High-fat diet versus chow: cardiac puncture plasma metabolites in male C57BL/6J mice

Male C57BL/6J mice were fed either standard grain-based chow or a purified diet with 60% of calories from fat, from 7 to 18 weeks of age. This high-fat diet causes weight gain and insulin resistance in this strain. Systemic blood was taken by cardiac puncture after a two-hour fast, and plasma polar metabolites were profiled by HILIC LC-MS in negative ion mode.

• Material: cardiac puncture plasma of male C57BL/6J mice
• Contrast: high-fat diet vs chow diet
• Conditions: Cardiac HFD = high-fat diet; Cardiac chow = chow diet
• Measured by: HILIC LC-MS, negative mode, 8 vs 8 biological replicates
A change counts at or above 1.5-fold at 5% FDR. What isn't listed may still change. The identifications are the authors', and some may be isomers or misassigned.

Of 94 compounds tested, 4 were higher and 6 lower in “Cardiac HFD” than in “Cardiac chow”.

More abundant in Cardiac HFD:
• Hexanoic acid | 2.1×, 8/8 agree
• 2-Hydroxy-3-methylvaleric acid or Hydroxyisocaproic acid | 1.8×, 8/8 agree
• Quinolinic acid | 1.7×, 7/8 agree
• 3-Methylhistidine | 1.6×, 8/8 agree

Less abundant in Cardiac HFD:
• Hippuric acid | 6.7×, 8/8 agree
• 2-Isopropylmalic acid | 5.4×, 8/8 agree
• Ascorbic acid | 4.4×, 8/8 agree
• Eicosapentaenoic acid | 2.7×, 8/8 agree
• N-Acetylglutamine | 1.9×, 8/8 agree
• N6-Acetyllysine | 1.6×, 8/8 agree

Hippurate shows the largest drop. It is made in the liver by glycine conjugation of benzoate, which gut microbes produce from plant polyphenols. Ascorbate and the omega-3 fatty acid eicosapentaenoic acid are also lower, consistent with the purified high-fat formula lacking the plant and fish components of chow.